# B4DW52 – cDNA FLJ55253, highly similar to Actin, cytoplasmic 1, Homo sapiens

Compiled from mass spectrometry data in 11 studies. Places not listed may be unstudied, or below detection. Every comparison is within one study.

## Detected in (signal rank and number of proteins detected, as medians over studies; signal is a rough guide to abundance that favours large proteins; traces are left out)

- Mast97 cells | rank 19 of 8700 (1 study)
- T2 cells | rank 16 of 4700 (1 study)
- MAST109 cells | rank 26 of 8700 (1 study)
- SEM cells | rank 37 of 8100 (1 study)
- KCNR cells | rank 45 of 8700 (1 study)
- vagina (microbial community with Homo sapiens) | rank 27 of 520 (1 study)
- coronary artery smooth muscle cells | rank 77 of 3800 (1 study)
- craniopharyngioma | rank 360 of 5300 (1 study)
- liver perfusate | rank 94 of 170 (1 study)
- blood platelets | rank 1900 of 4100 (1 study)
- municipal wastewater influent (microbial community with Homo sapiens) | rank 5700 of 9000 (1 study)

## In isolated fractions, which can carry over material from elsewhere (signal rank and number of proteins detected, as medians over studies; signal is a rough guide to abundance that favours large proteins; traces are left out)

- monocyte-derived macrophages, cell surface | rank 14 of 890 (1 study)

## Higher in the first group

- day 12 of hepatogenic differentiation vs day 0 undifferentiated — human induced pluripotent stem cells undergoing hepatogenic differentiation — 18x (n=4)

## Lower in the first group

- interferon gamma (M1 polarisation) vs M-CSF-only control — surface proteins of human monocyte-derived macrophages differentiated in culture from CD14+ blood monocytes — 1.8x (n=2)